**Leishmania mexicana LMXM_04_1050 (Acyltransferase-like protein, copy 2)**

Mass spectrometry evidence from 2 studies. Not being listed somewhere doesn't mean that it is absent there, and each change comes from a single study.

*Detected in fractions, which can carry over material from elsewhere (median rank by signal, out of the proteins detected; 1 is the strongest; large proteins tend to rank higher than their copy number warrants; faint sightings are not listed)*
- metacyclic promastigotes, flagella (Leishmania amazonensis with Leishmania mexicana with Leishmania infantum) [no. 1600 of 9100 (1 study)]

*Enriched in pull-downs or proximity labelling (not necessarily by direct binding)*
- probe 1 pull-down vs DMSO no-probe control — live Leishmania mexicana promastigotes, streptavidin pull-down after click-chemistry labelling — 2.1-fold (n=2)
- probe 2 pull-down vs DMSO no-probe control — live Leishmania mexicana promastigotes, streptavidin pull-down after click-chemistry labelling — 2.7-fold (n=2)